cg6961 LD35981p, Drosophila melanogaster

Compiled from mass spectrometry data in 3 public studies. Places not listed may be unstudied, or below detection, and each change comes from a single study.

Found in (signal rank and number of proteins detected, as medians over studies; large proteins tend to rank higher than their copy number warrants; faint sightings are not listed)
• testis — #2900 of 5700 (1 study)
• S2R+ cells — #2900 of 4200 (1 study)

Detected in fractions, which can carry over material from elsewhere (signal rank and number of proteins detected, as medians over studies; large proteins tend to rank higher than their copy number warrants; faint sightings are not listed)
• Kc167 cells, nucleus — #880 of 3600 (1 study)